Title: Pyridoxal phosphate

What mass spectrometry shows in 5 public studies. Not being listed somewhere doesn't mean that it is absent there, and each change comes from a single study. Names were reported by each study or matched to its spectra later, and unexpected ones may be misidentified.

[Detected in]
  pluripotent stem cells (Homo sapiens) [1 study]
  induced neurons (Homo sapiens) [1 study]
  small intestinal content (Mus musculus) [1 study]
  placenta (Mus musculus) [1 study]
  liver (Mus musculus) [1 study]
  hypothalamus neurons (Mus musculus) [1 study]

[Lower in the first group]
  Cox10 knockout vs Cox10 floxed control, in liver of adult mice with AAV-mediated hepatocyte Cox10 deletion or floxed controls: 1.9-fold (n=5)